**Ntrk2 – BDNF/NT-3 growth factors receptor, Mus musculus**

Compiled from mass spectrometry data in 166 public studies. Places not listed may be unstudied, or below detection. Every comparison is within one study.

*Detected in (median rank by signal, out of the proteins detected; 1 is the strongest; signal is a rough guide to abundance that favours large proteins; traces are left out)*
* astrocytes | no. 570 of 6800 (2 studies, 390 to 750)
* frontal cortex | no. 530 of 5400 (2 studies, 530 to 540)
* hippocampal neurons | no. 890 of 8000 (1 study)
* medial prefrontal cortex | no. 640 of 2400 (1 study)
* nucleus accumbens | no. 1100 of 5400 (1 study)
* cerebrospinal fluid | no. 700 of 1900 (4 studies, 560 to 1100)
* corpus callosum | no. 1300 of 5100 (2 studies, 1200 to 1300)
* olfactory bulb | no. 1300 of 5200 (2 studies, 770 to 1800)
* mixed forebrain culture | no. 1000 of 3300 (1 study)
* cerebral cortex | no. 1400 of 6300 (11 studies, middle half 1200 to 1500)
* prefrontal cortex | no. 1300 of 5600 (4 studies, 1000 to 3300)
* hypothalamus | no. 1400 of 6000 (7 studies, 970 to 2100)
* cortico-hippocampal neurons | no. 1200 of 3800 (1 study)
* cortex | no. 1200 of 3400 (4 studies, 930 to 1500)
* cortical neurons | no. 1400 of 4800 (8 studies, middle half 1200 to 1800)
* dentate gyrus | no. 1400 of 4700 (1 study)
* primary neurons | no. 2000 of 9200 (1 study)
* hippocampus | no. 1400 of 4300 (38 studies, middle half 1200 to 1900)
* brain | no. 1600 of 5200 (38 studies, middle half 1300 to 2000)
* thalamus | no. 2100 of 8800 (1 study)
* cultured hippocampal neurons | no. 1500 of 4400 (1 study)
* cortical neurons (Mus musculus with West Nile virus) | no. 1600 of 4800 (1 study)
* striatum | no. 2000 of 6100 (6 studies, 820 to 2900)
* brainstem | no. 1900 of 5000 (2 studies, 1900 to 2000)
* motor cortex | no. 1300 of 2100 (1 study)
* cerebellum | no. 2000 of 5500 (5 studies, 920 to 2900)
* spinal cord | no. 2600 of 5300 (2 studies, 2200 to 2900)
* circle of Willis | no. 2300 of 4000 (1 study)
* dorsal root ganglion | no. 3300 of 7900 (3 studies, 2900 to 4500)
* muscle | no. 2300 of 3500 (1 study)
* ventral tegmental area | no. 2200 of 3200 (1 study)
* spinal cord stem cell cultures | no. 2900 of 4900 (1 study)
* subcutaneous white adipose tissue | no. 3500 of 6900 (2 studies, 2400 to 4500)
* cortical cultures | no. 2800 of 4200 (1 study)
* spinal cord neural stem cells | no. 3400 of 5400 (1 study)
* subcutaneous adipose tissue | no. 4500 of 8700 (1 study)
* brown adipose tissue | no. 4200 of 7000 (2 studies, 3400 to 4900)
* gonadal white adipocytes | no. 4400 of 7600 (1 study)
* neural stem cells | no. 4100 of 6500 (2 studies, 2400 to 5700)
* visceral adipose tissue | no. 4900 of 8700 (1 study)
* MIN6 cells | no. 5000 of 8300 (1 study)
* retina | no. 4800 of 7300 (1 study)

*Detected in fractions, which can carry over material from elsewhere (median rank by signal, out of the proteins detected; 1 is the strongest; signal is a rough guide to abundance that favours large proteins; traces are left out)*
* brain, membranes | no. 420 of 4300 (2 studies, 400 to 450)
* forebrain, integral membranes | no. 330 of 1900 (1 study)
* hippocampus, synaptic membranes | no. 430 of 2900 (1 study)
* prefrontal cortex, synaptic membranes | no. 520 of 3100 (1 study)
* hippocampus, FACS-sorted mossy fiber synaptosomes | no. 500 of 2400 (1 study)
* frontal cortex, synaptosomes | no. 690 of 3100 (1 study)
* cortical neurons, membranes | no. 570 of 1900 (1 study)
* inferior colliculus, synaptosome-enriched P2 fraction | no. 920 of 4700 (1 study)
* cerebral cortex, synaptoneurosomes | no. 1300 of 8600 (1 study)
* striatum, synaptic membranes | no. 750 of 3000 (1 study)
* cortical neuron soma, soma | no. 1100 of 5800 (1 study)
* brain, synaptoneurosomes | no. 930 of 4300 (1 study)
* cortical neuron neurites, neurites | no. 960 of 4500 (1 study)
* brain, extracellular vesicles | no. 780 of 2900 (2 studies, 540 to 1000)
* cerebral cortex, synaptosomes | no. 1300 of 8100 (1 study)
* synaptosomes | no. 860 of 3000 (1 study)
* hippocampus, synaptosomes | no. 1100 of 5000 (3 studies, 740 to 1500)
* striatum, synaptosomes | no. 1700 of 7800 (1 study)
* cerebral cortex, cytosol | no. 2300 of 8200 (1 study)

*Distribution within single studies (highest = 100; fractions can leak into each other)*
* brain 100, liver 24, kidney 12
* cerebral cortex 100, hippocampus 68, cerebellum 38
* brain 100, liver 14, kidney 13
* brain 100, subcutaneous white adipose tissue 21, gonadal adipose tissue 14
* dorsal spinal cord 100, dorsal root ganglion 74, sciatic nerve 30
* frontal cortex 100, hippocampus 81, olfactory bulb 64, striatum 64, down to cerebellum 27

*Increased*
* pexidartinib (PLX3397) microglia depletion vs untreated control — cerebrospinal fluid of 3-month-old C57BL/6J mice — 1.6-fold (n=9)
* bleomycin-induced fibrosis at day 28 vs healthy day 0 — lung tissue of mice — 3.3-fold (n=4)
* E15.5 vs E14 — neocortex lysate of CD-1 mice — quantified only in E15.5 (n=3)
* P0 vs E17 — neocortex lysate of CD-1 mice — 2.5-fold (n=3)
* E17 vs E15.5 — polysome fraction from neocortex of CD-1 mice — 2-fold (n=3)

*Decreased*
* germline Ucp1 knockout vs wild type — brown adipose tissue of adult mice — 1.5-fold (n=8)
* medium from Atg7 knockout adipocytes vs medium from wild type adipocytes, both on high-fat diet — medium conditioned for 24 h by gonadal white adipose tissue adipocytes from high-fat-diet-fed mice — 10-fold (n=4)
* cold (5 °C) vs thermoneutral (30 °C), 3 weeks — subcutaneous white adipose tissue of male C57BL/6J mice — 1.9-fold (n=5)

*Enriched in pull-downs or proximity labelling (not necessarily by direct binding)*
* anti-IgLON5 antibody-induced IgLON5 cluster proximity labeling vs control IgG labeling — primary hippocampal neurons from wild-type neonatal mice cultured to DIV12, biotinylated by antibody-guided proximity labeling — 3.7-fold (n=4)

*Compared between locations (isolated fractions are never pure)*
* brain capillary fraction vs whole brain lysate — Mus musculus — 8.1-fold lower (n=4)
* isolated brain endothelial cells vs full brain tissue — Mus musculus — 27-fold lower (n=4)
* cerebellum vs hippocampus, males — Mus musculus synaptic membranes — 3.6-fold lower (n=4)
* cerebellum vs frontal cortex — Mus musculus — 3.7-fold lower (n=8)
* cranial vs spinal motor neurons, both untreated at 0 h — Mus musculus — 4.3-fold higher (n=2)
* kidney vs brain — Mus musculus — 8.5-fold lower (n=2)
* kidney vs brain — Mus musculus — 7.7-fold lower (n=2)
* liver vs brain — Mus musculus — 4.1-fold lower (n=2)
* liver vs brain — Mus musculus — 7.2-fold lower (n=2)

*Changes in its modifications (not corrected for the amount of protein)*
* S478 phosphorylation (P15209): TrkC D240A;D242A knock-in vs wild type — cortex of 4-6 week-old mice — 1.4-fold lower (n=4)
* S478 phosphorylation (P15209): pilocarpine-induced status epilepticus vs mock treatment, both 4 h after, diazepam given to both — hippocampus of adult male C57BL/6N mice — 1.4-fold lower (n=4)
* Y705 phosphorylation (P15209): pilocarpine-induced status epilepticus vs mock treatment, both 24 h after, diazepam given to both — hippocampus of adult male C57BL/6N mice — 1.4-fold higher (n=4)